Gossypium hirsutum LOC107891454 Cysteine proteinase inhibitor

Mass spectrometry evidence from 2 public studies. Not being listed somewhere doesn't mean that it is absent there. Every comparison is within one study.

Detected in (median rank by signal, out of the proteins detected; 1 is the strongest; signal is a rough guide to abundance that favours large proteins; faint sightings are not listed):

- pollen	no. 310 of 810 (1 study)
- leaf	no. 1200 of 3000 (1 study)
- mature pollen	no. 1700 of 4400 (1 study)
- pollen, binucleate microspore stage	no. 1900 of 4500 (1 study)
- pollen, uninucleate microspore stage	no. 2000 of 4400 (1 study)
- pollen, tetrad stage	no. 2300 of 4400 (1 study)